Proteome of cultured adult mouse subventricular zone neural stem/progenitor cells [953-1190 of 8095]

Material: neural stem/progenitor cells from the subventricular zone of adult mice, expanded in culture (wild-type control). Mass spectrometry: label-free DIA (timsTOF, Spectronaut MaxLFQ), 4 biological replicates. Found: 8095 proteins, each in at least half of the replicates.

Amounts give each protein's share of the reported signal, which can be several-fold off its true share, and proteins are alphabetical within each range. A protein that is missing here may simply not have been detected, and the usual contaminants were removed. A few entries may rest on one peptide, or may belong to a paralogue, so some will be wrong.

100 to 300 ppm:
Aaas (Aladin); Adk (Adenosine kinase); Ahctf1 (Protein ELYS); Aimp2 (Aminoacyl tRNA synthase complex-interacting multifunctional protein 2); Ak1 (Adenylate kinase isoenzyme 1); Ak3 (GTP:AMP phosphotransferase AK3, mitochondrial); Akr1a1 (Aldo-keto reductase family 1 member A1); Aldh7a1 (Alpha-aminoadipic semialdehyde dehydrogenase); Ankfy1 (Rabankyrin-5); Ankrd17 (Ankyrin repeat domain-containing protein 17); Ap1g1 (AP-1 complex subunit gamma-1); Ap1m1 (AP-1 complex subunit mu-1); Ap3b1 (AP-3 complex subunit beta-1); Apoo (MICOS complex subunit Mic26); Arhgap35 (Rho GTPase-activating protein 35); Arhgef2 (Rho guanine nucleotide exchange factor 2); Arhgef7 (Rho guanine nucleotide exchange factor 7); Atad1 (Outer mitochondrial transmembrane helix translocase); Atp5mk (ATP synthase F(0) complex subunit k, mitochondrial); Atp6v0d1 (V-type proton ATPase subunit d 1); Atrx (Transcriptional regulator ATRX); Bclaf1 (Bcl-2-associated transcription factor 1); Bsg (Basigin); Btf3 (Transcription factor BTF3); Carhsp1 (Calcium-regulated heat stable protein 1).
Ccar1 (Cell division cycle and apoptosis regulator protein 1); Ccdc47 (PAT complex subunit CCDC47); Ccdc88a (Girdin); Ccnd1 (G1/S-specific cyclin-D1); Cdc37 (Hsp90 co-chaperone Cdc37); Celf2 (CUGBP Elav-like family member 2); Clasp2 (CLIP-associating protein 2); Clptm1 (Putative lipid scramblase CLPTM1); Clta (Clathrin light chain A); Cnbp (CCHC-type zinc finger nucleic acid binding protein); Cope (Coatomer subunit epsilon); Cops3 (COP9 signalosome complex subunit 3); Cox5b (Cytochrome c oxidase subunit 5B, mitochondrial); Cox7a2 (Cytochrome c oxidase subunit 7A2, mitochondrial); Cpne1 (Copine-1); Cpsf1 (Cleavage and polyadenylation specificity factor subunit 1); Cpsf2 (Cleavage and polyadenylation specificity factor subunit 2); Cpt1a (Carnitine O-palmitoyltransferase 1, liver isoform); Crot (Peroxisomal carnitine O-octanoyltransferase); Csad (Cysteine sulfinic acid decarboxylase); Cspg4 (Chondroitin sulfate proteoglycan 4); Cstf2 (Cleavage stimulation factor subunit 2); Ctbp1 (C-terminal-binding protein 1); Ctnnb1 (Catenin beta-1); Ctnnbl1 (Beta-catenin-like protein 1).
Cttn (Src substrate cortactin); Cul1 (Cullin-1); Cul3 (Cullin-3); Cyb5b (Cytochrome b5 type B); Cyc1 (Cytochrome c1, heme protein, mitochondrial); Cyrib (CYFIP-related Rac1 interactor B); Dhfr (Dihydrofolate reductase); Dhx29 (ATP-dependent RNA helicase DHX29); Dkc1 (H/ACA ribonucleoprotein complex subunit DKC1); Dnajc9 (DnaJ homolog subfamily C member 9); Dpy30 (Protein dpy-30 homolog); Eci2 (Enoyl-CoA delta isomerase 2); Ehd1 (EH domain-containing protein 1); Eif4g3 (Eukaryotic translation initiation factor 4 gamma 3); Elp3 (Elongator complex protein 3); Eps15l1 (Epidermal growth factor receptor substrate 15-like 1); Ergic1 (Endoplasmic reticulum-Golgi intermediate compartment protein 1); Esd (S-formylglutathione hydrolase); Farsa (Phenylalanine--tRNA ligase alpha subunit); Fbl (rRNA 2'-O-methyltransferase fibrillarin); Fermt2 (Fermitin family homolog 2); Flnc (Filamin-C); Fto (Alpha-ketoglutarate-dependent dioxygenase FTO); Fxr2 (RNA-binding protein FXR2); G3bp2 (Ras GTPase-activating protein-binding protein 2).
Gapvd1 (GTPase-activating protein and VPS9 domain-containing protein 1); Git1 (ARF GTPase-activating protein GIT1); Gldc (Glycine dehydrogenase (decarboxylating), mitochondrial); Gls (Glutaminase kidney isoform, mitochondrial); Glul (Glutamine synthetase); Gna13 (Guanine nucleotide-binding protein subunit alpha-13); Gnas (Guanine nucleotide-binding protein G(s) subunit alpha isoforms short); Gpd1l (Glycerol-3-phosphate dehydrogenase 1-like protein); Gps1 (COP9 signalosome complex subunit 1); Gspt2 (Eukaryotic peptide chain release factor GTP-binding subunit ERF3B); Gsr (Glutathione reductase, mitochondrial); Gstm5 (Glutathione S-transferase Mu 5); H1-1 (Histone H1.1); Hat1 (Histone acetyltransferase type B catalytic subunit); Hdgfl2 (Hepatoma-derived growth factor-related protein 2); Hsd17b10 (3-hydroxyacyl-CoA dehydrogenase type-2); Igfbp2 (Insulin-like growth factor-binding protein 2); Ilk (Scaffold protein ILK); Impa1 (Inositol monophosphatase 1); Inppl1 (Phosphatidylinositol 3,4,5-trisphosphate 5-phosphatase 2); Ipo9 (Importin-9); Iqgap2 (Ras GTPase-activating-like protein IQGAP2); Isoc1 (Isochorismatase domain-containing protein 1); Kif11 (Kinesin-like protein KIF11); Kif2a (Kinesin-like protein KIF2A).
Klhdc3 (Kelch domain-containing protein 3); Kpna6 (Importin subunit alpha-7); Larp4 (La-related protein 4); Llgl1 (Lethal(2) giant larvae protein homolog 1); Lnpep (Leucyl-cystinyl aminopeptidase); Lonp2 (Lon protease homolog 2, peroxisomal); Lrrc40 (Leucine-rich repeat-containing protein 40); Manf (Mesencephalic astrocyte-derived neurotrophic factor); Marcks (Myristoylated alanine-rich C-kinase substrate); Mat2b (Methionine adenosyltransferase 2 subunit beta); Mdc1 (Mediator of DNA damage checkpoint protein 1); Mfap1a/Mfap1b (Microfibrillar-associated protein 1A); Mogs (Mannosyl-oligosaccharide glucosidase); Mrps34 (Small ribosomal subunit protein mS34); Mrto4 (mRNA turnover protein 4 homolog); Msi2 (RNA-binding protein Musashi homolog 2); Mtdh (Protein LYRIC); Myo1b (Unconventional myosin-Ib); Myo5a (Unconventional myosin-Va); Nans (N-acetylneuraminate-9-phosphate synthase); Naxe (NAD(P)H-hydrate epimerase); Ncbp1 (Nuclear cap-binding protein subunit 1); Nckap1 (Nck-associated protein 1); Ndufa13 (NADH dehydrogenase [ubiquinone] 1 alpha subcomplex subunit 13); Ndufb10 (NADH dehydrogenase [ubiquinone] 1 beta subcomplex subunit 10).
Ndufv2 (NADH dehydrogenase [ubiquinone] flavoprotein 2, mitochondrial); Nherf1 (Na(+)/H(+) exchange regulatory cofactor NHE-RF1); Nit2 (Omega-amidase NIT2); Nln (Neurolysin, mitochondrial); Nmt1 (Glycylpeptide N-tetradecanoyltransferase 1); Nup133 (Nuclear pore complex protein Nup133); Nup160 (Nuclear pore complex protein Nup160); Nxf1 (Nuclear RNA export factor 1); Opa1 (Dynamin-like GTPase OPA1, mitochondrial); Paip1 (Polyadenylate-binding protein-interacting protein 1); Pbrm1 (Protein polybromo-1); Pcca (Propionyl-CoA carboxylase alpha chain, mitochondrial); Pccb (Propionyl-CoA carboxylase beta chain, mitochondrial); Pck2 (Phosphoenolpyruvate carboxykinase [GTP], mitochondrial); Pdap1 (28 kDa heat- and acid-stable phosphoprotein); Pds5a (Sister chromatid cohesion protein PDS5 homolog A); Pdxdc1 (Pyridoxal-dependent decarboxylase domain-containing protein 1); Pfdn1 (Prefoldin subunit 1); Pfdn2 (Prefoldin subunit 2); Pgp (Glycerol-3-phosphate phosphatase); Pgrmc1 (Membrane-associated progesterone receptor component 1); Phpt1 (14 kDa phosphohistidine phosphatase); Plaa (Phospholipase A-2-activating protein); Pmpca (Mitochondrial-processing peptidase subunit alpha); Pnp (Purine nucleoside phosphorylase).
Ppp2r1b (Serine/threonine-protein phosphatase 2A 65 kDa regulatory subunit A beta isoform); Ppp3cb (Serine/threonine-protein phosphatase 2B catalytic subunit beta isoform); Ppp5c (Serine/threonine-protein phosphatase 5); Ppp6r3 (Serine/threonine-protein phosphatase 6 regulatory subunit 3); Prkcb (Protein kinase C beta type); Prpf4 (U4/U6 small nuclear ribonucleoprotein Prp4); Psma1 (Proteasome subunit alpha type-1); Psma2 (Proteasome subunit alpha type-2); Psma3 (Proteasome subunit alpha type-3); Psmb5 (Proteasome subunit beta type-5); Psmb6 (Proteasome subunit beta type-6); Psme1 (Proteasome activator complex subunit 1); Ptcd3 (Small ribosomal subunit protein mS39); Ptk7 (Inactive tyrosine-protein kinase 7); Rab18 (Ras-related protein Rab-18); Rab21 (Ras-related protein Rab-21); Rab5c (Ras-related protein Rab-5C); Rabgap1 (Rab GTPase-activating protein 1); Rap1gds1 (Rap1 GTPase-GDP dissociation stimulator 1); Rasa3 (Ras GTPase-activating protein 3); Raver1 (Ribonucleoprotein PTB-binding 1); Rcn2 (Reticulocalbin-2); Rnh1 (Ribonuclease inhibitor); RO60 (RNA-binding protein Ro60); Rpl32 (Large ribosomal subunit protein eL32).
Rpl35 (Large ribosomal subunit protein uL29); Rrm2 (Ribonucleoside-diphosphate reductase subunit M2); Rsl1d1 (Ribosomal L1 domain-containing protein 1); Rsu1 (Ras suppressor protein 1); RtcA (RNA 3'-terminal phosphate cyclase); Rtn1 (Reticulon-1); Scp2 (Sterol carrier protein 2); Scrib (Protein scribble homolog); Sephs1 (Selenide, water dikinase 1); Sgpl1 (Sphingosine-1-phosphate lyase 1); Sh3gl1 (Endophilin-A2); Skp1 (S-phase kinase-associated protein 1); Slc1a3 (Excitatory amino acid transporter 1); Slc27a1 (Long-chain fatty acid transport protein 1); Sms (Spermine synthase); Smu1 (WD40 repeat-containing protein SMU1); Snrpb (Small nuclear ribonucleoprotein-associated protein B); Snrpd3 (Small nuclear ribonucleoprotein Sm D3); Snrpg (Small nuclear ribonucleoprotein G); Snw1 (SNW domain-containing protein 1); Snx2 (Sorting nexin-2); Snx27 (Sorting nexin-27); Snx3 (Sorting nexin-3); Son (Protein SON); Srp54 (Signal recognition particle subunit SRP54).
Ssr4 (Translocon-associated protein subunit delta); Stag2 (Cohesin subunit SA-2); Stat3 (Signal transducer and activator of transcription 3); Stt3a (Dolichyl-diphosphooligosaccharide--protein glycosyltransferase subunit STT3A); Stub1 (E3 ubiquitin-protein ligase CHIP); Stx12 (Syntaxin-12); Sucla2 (Succinate--CoA ligase [ADP-forming] subunit beta, mitochondrial); Sugt1 (Protein SGT1 homolog); Supt6h (Transcription elongation factor SPT6); Tbca (Tubulin-specific chaperone A); Tbcb (Tubulin-folding cofactor B); Tbcd (Tubulin-specific chaperone D); Tcerg1 (Transcription elongation regulator 1); Thoc2 (THO complex subunit 2); Tmx3 (Protein disulfide-isomerase TMX3); Tnpo3 (Transportin-3); Tomm34 (Mitochondrial import receptor subunit TOM34); Tpm3 (Tropomyosin alpha-3 chain); Txndc17 (Thioredoxin domain-containing protein 17); U2af1 (Splicing factor U2AF 35 kDa subunit); Uba6 (Ubiquitin-like modifier-activating enzyme 6); Ube2i (SUMO-conjugating enzyme UBC9); Ube2k (Ubiquitin-conjugating enzyme E2 K); Ube4b (Ubiquitin conjugation factor E4 B); Ubqln2 (Ubiquilin-2).
Uchl3 (Ubiquitin carboxyl-terminal hydrolase isozyme L3); Ugp2 (UTP--glucose-1-phosphate uridylyltransferase); Usp10 (Ubiquitin carboxyl-terminal hydrolase 10); Usp14 (Ubiquitin carboxyl-terminal hydrolase 14); Usp24 (Ubiquitin carboxyl-terminal hydrolase 24); Usp4 (Ubiquitin carboxyl-terminal hydrolase 4); Vav3 (Guanine nucleotide exchange factor VAV3); Vbp1 (Prefoldin subunit 3); Vps29 (Vacuolar protein sorting-associated protein 29); Vps4b (Vacuolar protein sorting-associated protein 4B); Vwa5a (von Willebrand factor A domain-containing protein 5A); Wdr77 (Methylosome protein WDR77); Wnk1 (Serine/threonine-protein kinase WNK1).